## PA1617 Probable AMP-binding enzyme in Pseudomonas aeruginosa

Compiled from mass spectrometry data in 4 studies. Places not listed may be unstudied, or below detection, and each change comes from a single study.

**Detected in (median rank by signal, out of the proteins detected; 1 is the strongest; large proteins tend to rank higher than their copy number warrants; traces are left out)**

  cultured cells	rank 2000 of 3900 (3 studies, 1600 to 2300)

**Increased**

  oxaborole-resistant mutant 5 vs wild type, in Pseudomonas aeruginosa cultured in LB medium to early stationary phase: quantified only in Mutant 5 (n=4)
  oxaborole-resistant mutant 10 vs wild type, in Pseudomonas aeruginosa cultured in LB medium to early stationary phase: quantified only in Mutant 10 (n=4)
  oxaborole-resistant mutant 11 vs wild type, in Pseudomonas aeruginosa cultured in LB medium to early stationary phase: quantified only in Mutant 11 (n=4)